Caenorhabditis elegans ogdh-2 Probable 2-oxoadipate dehydrogenase complex component E1 homolog

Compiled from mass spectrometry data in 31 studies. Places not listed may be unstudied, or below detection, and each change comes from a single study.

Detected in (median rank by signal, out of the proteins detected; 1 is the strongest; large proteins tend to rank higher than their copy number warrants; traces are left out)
  young adult; #780 of 5200 (2 studies, 760 to 790)
  whole animal; #810 of 4700 (4 studies, 550 to 940)
  larva; #710 of 3300 (1 study)
  gravid adult; #760 of 3400 (1 study)
  whole body; #1100 of 4900 (10 studies, middle half 670 to 1100)
  whole organism; #1000 of 4100 (6 studies, 740 to 1600)
  intestine; #810 of 2100 (1 study)
  gonad; #880 of 2500 (1 study)
  dauer larva; #1100 of 3100 (1 study)
  L4 larva; #1200 of 3800 (2 studies, 1100 to 1300)
  whole worm; #820 of 1400 (1 study)
  adult worm; #1000 of 1900 (1 study)

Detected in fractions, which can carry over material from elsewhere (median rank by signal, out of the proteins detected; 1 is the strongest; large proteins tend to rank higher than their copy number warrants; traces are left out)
  whole animal, insoluble fraction; #540 of 3900 (1 study)
  whole-animal lysate, soluble fraction; #600 of 4000 (1 study)
  whole-animal lysate, insoluble fraction; #620 of 2700 (1 study)

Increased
  adult day 10 vs adult day 1, in single whole adult Caenorhabditis elegans worms: 1.7× (n=10)
  adult day 5 vs adult day 1, in single whole adult Caenorhabditis elegans worms: 2.9× (n=11)
  L3 larvae (exiting dauer) vs dauer larvae, in whole daf-2(e1370) mutant Caenorhabditis elegans larvae: 2× (n=3)
  added Sip1 vs no added chaperone, in insoluble fraction of lysate from non-synchronized hsp-17 deletion Caenorhabditis elegans heated at 37 °C: 5.2× (n=4)
  cisplatin (300 ug/ml, 6 h) vs untreated, in 1-day-old adult Caenorhabditis elegans wild-type worms: 1.4× (n=4)
  cisplatin (300 ug/ml, 6 h) vs untreated, in sek-1 mutants, in 1-day-old adult Caenorhabditis elegans sek-1 mutant worms: 1.3× (n=4)

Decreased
  added Sip1 vs no added chaperone, in soluble fraction of lysate from non-synchronized hsp-17 deletion Caenorhabditis elegans heated at 37 °C: 2.4× (n=4)

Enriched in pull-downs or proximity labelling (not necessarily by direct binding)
  Sip1 pull-down vs pre-immune serum control, at 37 °C, in antiserum co-immunoprecipitations from lysate of mixed-stage Caenorhabditis elegans worms: 5.1× (n=3)
  Hsp16.2 pull-down vs pre-immune serum control, at 37 °C, in antiserum co-immunoprecipitations from lysate of mixed-stage Caenorhabditis elegans worms: 5.1× (n=3)
  SUTU-7::TurboID pull-down vs rab-3 promoter TurboID control pull-down, in streptavidin pull-downs from whole-worm lysates of Caenorhabditis elegans: 5.1× (n=3)

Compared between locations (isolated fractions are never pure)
  gonad vs intestine, in Caenorhabditis elegans: 3.3× higher (n=3)